# Homo sapiens Beta-1,4-galactosyltransferase 7 (B4GALT7)

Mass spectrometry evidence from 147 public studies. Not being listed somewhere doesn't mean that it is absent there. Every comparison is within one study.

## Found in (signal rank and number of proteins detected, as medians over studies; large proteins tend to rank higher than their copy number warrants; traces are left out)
* KM12 cells | #2200 of 6700 (1 study)
* articular chondrocytes | #2500 of 7200 (1 study)
* glioma stem cells | #2500 of 7000 (1 study)
* blood outgrowth endothelial cells | #2900 of 8300 (1 study)
* T-REx-293 cells | #3000 of 8900 (1 study)
* iPSC-derived astrocytes | #2700 of 6900 (2 studies, 1900 to 3500)
* induced hepatocytes | #2500 of 5900 (1 study)
* iPSC-derived macrophages | #3300 of 9100 (1 study)
* valve interstitial cells | #3100 of 7600 (1 study)
* liver endothelial cells | #3300 of 8400 (1 study)
* N/TERT-1 keratinocytes | #3000 of 6900 (1 study)
* kidney tubular epithelial cells | #3600 of 9200 (1 study)
* fibroblasts | #3400 of 7600 (1 study)
* proximal tubular epithelial cells | #3100 of 6400 (1 study)
* MDA-MB-415 cells | #2500 of 4000 (1 study)
* H4 cells | #3000 of 5100 (1 study)
* lung endothelial cells | #3800 of 8500 (1 study)
* cardiac endothelial cells | #3800 of 8400 (1 study)
* kidney endothelial cells | #3900 of 8500 (1 study)
* aortic endothelial cells | #3900 of 8600 (1 study)
* foreskin fibroblasts | #3600 of 7200 (1 study)
* Huh7 cells (Homo sapiens with SARS coronavirus) | #3400 of 6500 (1 study)
* iPSC-derived endothelial cells | #3500 of 6700 (1 study)
* CD4+ T cells | #3800 of 7700 (1 study)
* limbal epithelial stem cells | #2800 of 4100 (1 study)
* brain endothelial cells | #4000 of 8500 (1 study)
* PEO1 cells | #3400 of 6300 (1 study)
* MDA-MB-231 cells | #4200 of 9400 (1 study)
* glioblastoma | #4000 of 8300 (2 studies, 2500 to 5400)
* HUVEC | #4000 of 8500 (3 studies, 3900 to 4300)
* brain microvascular endothelial cells | #3600 of 6300 (2 studies, 3300 to 3800)
* Huh7 cells | #4100 of 8200 (5 studies, 2300 to 6600)
* Panc-1 cells | #3700 of 6900 (2 studies, 2800 to 4700)
* OV231 cells | #3800 of 7200 (1 study)
* hepatic stellate cells | #3600 of 6400 (1 study)
* embryoid bodies | #3900 of 7200 (1 study)
* IMR-90 cells | #4000 of 7500 (1 study)
* iPSC-derived neurons | #4000 of 7500 (2 studies, 3100 to 4900)
* iPSC-derived cardiomyocytes | #4800 of 11000 (1 study)
* liver sinusoidal endothelial cells | #3800 of 6800 (1 study)
* Huh7 cells (Homo sapiens with MERS coronavirus) | #3900 of 6900 (1 study)
* HepG2 cells | #4300 of 8200 (8 studies, middle half 4100 to 5000)
* iPSC-derived midbrain progenitor cells | #3900 of 6700 (1 study)
* cholangiocytes | #4200 of 7500 (1 study)
* mesenchymal stem cells | #3900 of 6300 (1 study)
* MV4-11 cells | #4500 of 8400 (2 studies, 4300 to 4700)
* KM12C cells | #4000 of 6800 (1 study)
* astrocytes | #3700 of 5600 (1 study)
* SK-MEL-28 cells | #4100 of 7000 (2 studies, 1300 to 7000)
* KM12SM cells | #4100 of 6700 (1 study)
* umbilical vein endothelial cells | #4000 of 6200 (2 studies, 3600 to 4300)
* SK-MEL-2 cells | #4500 of 8000 (1 study)
* A549 cells | #4600 of 8000 (4 studies, 3700 to 5800)
* NCI-H660 cells | #5000 of 9500 (1 study)
* Hs 578T cells | #3900 of 5800 (1 study)
* placenta barrier model | #4300 of 7000 (1 study)
* NCI-H2030 cells | #4100 of 6200 (1 study)
* midbrain organoids | #4100 of 6300 (1 study)
* Calu-3 cells | #4500 of 7400 (2 studies, 4400 to 4600)
* MelJuSo cells | #4300 of 6700 (1 study)
* GAMG cells | #4400 of 7000 (2 studies)
* HEK293T cells | #5100 of 9600 (3 studies, 5100 to 6100)
* Calu-3 cells (Homo sapiens with Severe acute respiratory syndrome coronavirus 2) | #4600 of 7500 (2 studies, 4100 to 5000)
* MCF-7 cells | #4600 of 7700 (6 studies, 4000 to 5700)
* dermal fibroblasts | #4600 of 7500 (2 studies, 3300 to 5800)
* Jurkat cells | #4800 of 8300 (2 studies, 4000 to 5600)
* LPS141 cells | #4300 of 6600 (1 study)
* BT-20 cells | #4100 of 6000 (2 studies, 2600 to 5600)
* endothelial colony forming cells | #4800 of 8300 (1 study)
* A549 cells (Homo sapiens with Influenza A virus) | #5000 of 8600 (1 study)
* HEK293 cells | #4600 of 7300 (4 studies, 4100 to 6500)
* HaCaT cells | #5000 of 8400 (1 study)
* KYSE-270 cells | #5100 of 8300 (1 study)
* OVCAR-3 cells | #5200 of 8700 (2 studies, 4800 to 5500)
* ARPE-19 cells | #5100 of 8300 (1 study)
* induced pluripotent stem cells | #4900 of 7700 (4 studies, 3700 to 6400)
* PC-3 cells | #4900 of 7600 (3 studies, 4700 to 4900)
* TIG-3 cells | #4600 of 6700 (1 study)
* iPSC-derived dopaminergic neurons | #5300 of 8800 (1 study)
* SH-SY5Y cells | #5200 of 8400 (3 studies, 4300 to 5700)
* HT-29 cells | #5500 of 9400 (2 studies, 4800 to 6200)
* A431 cells | #5100 of 7900 (1 study)
* Ramos cells | #4700 of 6800 (1 study)
* BLM cells | #5000 of 7700 (1 study)
* HT-1080 cells | #5300 of 8500 (2 studies, 5100 to 5500)
* induced neurons | #5000 of 7600 (1 study)
* MDA-MB-468 cells | #6000 of 11000 (1 study)
* EA.hy926 cells | #5200 of 7900 (2 studies, 4600 to 5700)
* H441 cells | #5100 of 7700 (2 studies, 5100 to 5200)
* SW1463 cells | #5400 of 8600 (1 study)
* NCI-H1975 cells | #5200 of 7900 (1 study)
* NCI-H929 cells | #5500 of 8500 (1 study)
* medulloblastoma | #5400 of 8200 (1 study)
* cultured cancer cells | #5400 of 8300 (1 study)
* HCT116 cells | #5300 of 7900 (2 studies, 4900 to 5800)
* medulloblastoma tumor | #5500 of 8300 (1 study)
* lentoid bodies | #5600 of 8700 (1 study)
* U2OS cells | #5700 of 8700 (3 studies, 5000 to 6600)
* SK-MEL-147 cells | #5600 of 8000 (1 study)
* trophectoderm-like cells | #5800 of 8600 (1 study)
* MIA PaCa-2 cells | #5900 of 8600 (1 study)
* prostate cancer cells | #6400 of 9600 (1 study)
* D283 Med cells | #6500 of 9600 (1 study)
* Merkel cell carcinoma xenograft tumor (Homo sapiens with Mus musculus) | #7200 of 11000 (1 study)

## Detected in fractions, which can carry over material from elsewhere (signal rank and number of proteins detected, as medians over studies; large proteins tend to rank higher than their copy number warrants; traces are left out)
* A549 cells, early endosomes (Homo sapiens with Influenza A virus) | #1700 of 7400 (1 study)
* glioblastoma cells, mitochondria-associated membranes | #2100 of 7500 (1 study)

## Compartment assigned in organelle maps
* golgi apparatus | liver, HEK293 cells, SGBS adipocytes
* Golgi apparatus, including endosome and lysosome | NCI-H322 cells
* Golgi apparatus | iNeurons

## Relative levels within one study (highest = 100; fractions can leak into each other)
* RPMI-7951 cells 100, SK-MEL-3 cells 87, G-361 cells 62, A375 cells 55, down to SK-MEL-1 cells 32
* HuH-6 cells 100, SNU-182 cells 83, Huh7 cells 78, SNU-387 cells 51, down to HuH-1 cells 22
* Huh-6 cells 100, SNU-182 cells 82, Huh7 cells 78, SNU-387 cells 51, down to HuH-1 cells 22
* fractions of MDA-MB-231 cells: motile vesicles 100, large extracellular vesicles 50, blebbisomes 38, small extracellular vesicles 22

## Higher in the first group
* triple-negative breast tumor vs matched adjacent non-tumor tissue, in surgically resected breast tissue from patients with triple-negative breast cancer: 2.1× (n=9)
* colon tumour vs non-tumour mucosa, in extracellular vesicles isolated from the interstitium of human colon tissue: 2.6× (n=10)
* doxycycline-induced EWSR1-FLI1 knockdown vs untreated, in human EW-1 Ewing sarcoma cells with doxycycline-inducible EWSR1-FLI1 shRNA: 1.6× (n=3)
* CD44 siRNA knockdown vs control, in human Hs578T breast cancer cells: 1.3× (n=3)
* PHD2 and GSTP1 double knockout vs control, in human HT29 colorectal cancer cells: 1.6× (n=3)
* 50 µM mitragynine (24 h) vs DMSO vehicle, in human HT-29 colorectal adenocarcinoma cells: 1.5× (n=5)
* induced hepatocytes vs iPSCs, both control, in induced hepatocytes differentiated from human iPSCs in culture vs human induced pluripotent stem cells: 4.2× (n=5)
* iPSC-derived endothelial cells (day 21) vs undifferentiated iPSCs, in human iPSC-derived endothelial cells vs human induced pluripotent stem cells: 3.2× (n=3)
* day 17 of differentiation vs day 0, in human induced pluripotent stem cells differentiated into keratinocytes in culture: 1.7× (n=5)
* day 4 of differentiation vs day 0 iPSCs, in human Ff-I01 iPSCs differentiated into hepatocyte-like cells in 2D culture: 1.5× (n=2)
* day 7 of differentiation vs day 0 iPSCs, in human Ff-I01 iPSCs differentiated into hepatocyte-like cells in 2D culture: 2.8× (n=3)
* day 9 of differentiation vs day 0 iPSCs, in human Ff-I01 iPSCs differentiated into hepatocyte-like cells in 2D culture: 3.6× (n=3)
* day 11 of differentiation vs day 0 iPSCs, in human Ff-I01 iPSCs differentiated into hepatocyte-like cells in 2D culture: 5× (n=3); this study has 3 more such comparisons
* pitavastatin (24 h) vs DMSO, in BRAF-inhibitor resistant cells, in human K029A melanoma cells: 1.3× (n=3)
* chronic BRAF-inhibitor resistant vs parental, both DMSO-treated, in human K029A melanoma cells: 1.6× (n=3)
* hepatocellular carcinoma tumor vs adjacent non-tumorous liver, in immune cell-depleted cell pellets (tumor, hepatocyte and stromal cells) from liver tissue of patients with hepatocellular carcinoma: 2× (n=29)
* 10 nM R1881 vs ethanol vehicle, in human LNCaP cells grown in charcoal-stripped serum medium: 1.6× (n=3)
* lung tumor vs normal tumor-adjacent tissue, in lung tissue of non-small cell lung cancer patients: 1.6× (n=25)
* palbociclib (7 days) vs DMSO, in serum-containing medium, in human MDA-MB-231 breast cancer cells: 1.5× (n=2)
* palbociclib (7 days) vs DMSO, serum-free medium for the last 24 h, in human MDA-MB-231 breast cancer cells: 1.4× (n=3)
* JWJ-01-306 (5 days) vs DMSO, in human pancreatic ductal adenocarcinoma cells: 2.2× (n=3)
* day 59 duct-like organoids vs day 13 pancreatic progenitors, in pancreatic cells differentiated in vitro from human embryonic stem cell line HUES8: 1.4× (n=3)
* retinoic acid in 10% FBS for 6 days vs undifferentiated, in human SH-SY5Y neuroblastoma cells: 5× (n=3)
* retinoic acid in 3% FBS for 6 days vs undifferentiated, in human SH-SY5Y neuroblastoma cells: 2.9× (n=3)
* 2% DMSO vs N2B27 medium without DMSO, in human naive pluripotent stem cells differentiated in 2D culture toward trophectoderm: 1.6×

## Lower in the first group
* TGS1 knockdown vs control shRNA, in human acute myeloid leukaemia cells: 1.6× (n=3)
* term vs second trimester gestation, in extracellular vesicles isolated from human amniotic fluid: 2.5× (n=6)
* HIV-1 and SARS-CoV-2 co-infection vs mock, in primary human brain astrocytes cultured from healthy cortical tissue: 1.3× (n=3)
* dengue virus 2 infection vs mock, in empty-vector control cells, in human Huh7.5 hepatoma cells transduced with lentivirus: 1.8× (n=5)
* passage 0 vs day 17 of differentiation, in human induced pluripotent stem cells differentiated into keratinocytes in culture: 1.8× (n=5)
* apical-out suspension culture vs Matrigel culture, both in differentiation medium for 6 days, in human jejunal enteroids derived from adult stem cells: 2.4× (n=4)
* differentiation day 1 (24 h) vs proliferating myoblasts (day -1), in immortalized human KM155C25 skeletal muscle satellite cells: 1.5× (n=3)
* large cell neuroendocrine carcinoma vs adenocarcinoma, in early-stage non-small cell lung cancer tumours: 1.3× (n=10)
* 10 µM TBBPA vs DMSO (8 days), in in vitro differentiated human SGBS adipocytes: 1.7× (n=4)
* SW620 vs SW480 cells, in human SW620 colorectal adenocarcinoma cells vs human SW480 colorectal adenocarcinoma cells: 1.5× (n=3)
* 32 °C vs 37 °C in CPSF6 knockdown cells, in human U-2 OS osteosarcoma cells: 1.6× (n=4)
* reconditioning with whole blood vs decellularized, in tissue-engineered human veins: 1.5× (n=15)

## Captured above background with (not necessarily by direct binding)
* TurboID-CD55 signal peptide labeling vs TurboID-CD59 signal peptide labeling, in biotin-labeled proteins captured on StrepTactin from PIGS-HRD1-CD55 triple-knockout human HEK293 cells stably expressing TurboID fused to a GPI-attachment signal peptide: 2.7× (n=2, technical repeats)
* TurboID-CD48 signal peptide labeling vs TurboID-CD59 signal peptide labeling, in biotin-labeled proteins captured on StrepTactin from PIGS-HRD1-CD55 triple-knockout human HEK293 cells stably expressing TurboID fused to a GPI-attachment signal peptide: 5.4× (n=2, technical repeats)
* ZDHHC20(Y181G) vs wild-type ZDHHC20, both labelled with 18-Bz probe, in probe-labelled, click-enriched proteins from human HEK293T cells overexpressing ZDHHC20: 2.1× (n=4)
* with hydroxylamine vs without hydroxylamine, in acyl-biotin exchange pull-downs from human HEK293T cells: quantified only in with hydroxylamine (n=2)
* TurboID-TMEM120A vs TurboID-NES, in streptavidin pull-downs from ER membrane fractions of human HEK293T cells treated with oleic acid: quantified only in TMEM120A (n=3)

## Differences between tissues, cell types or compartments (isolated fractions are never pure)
* late vs early endosomes, infected without amphotericin B, in Homo sapiens A549 cells: 5.7× lower (n=3)
* blood outgrowth endothelial cells vs umbilical vein endothelial cells, both untreated, in Homo sapiens: 1.7× higher (n=3)
* nucleus vs cytosol, resting cells, in Homo sapiens CD4+ T cells: 2.3× higher (n=3)
* nuclear vs cytoplasmic fraction, mock-infected, in Homo sapiens foreskin fibroblasts: 3× higher (n=3)
* immortalized HCMEC/D3 cells vs primary HBMVEC, in Homo sapiens: 2× lower (n=3)
* MoVes vs small EVs, in extracellular vesicles from human MDA-MB-231 breast cancer cells: 4.6× higher (n=3)